## PF3D7_0928200, Uncharacterized protein in Plasmodium falciparum

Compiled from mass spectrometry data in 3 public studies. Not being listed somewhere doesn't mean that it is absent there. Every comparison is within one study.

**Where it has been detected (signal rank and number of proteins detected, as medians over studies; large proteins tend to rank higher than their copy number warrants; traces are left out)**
asexual blood stage (Plasmodium falciparum with Homo sapiens) [rank 2000 of 5900 (1 study)]
cultured cells [rank 2000 of 3800 (2 studies, 1900 to 2000)]
gametocytes [rank 2300 of 4300 (1 study)]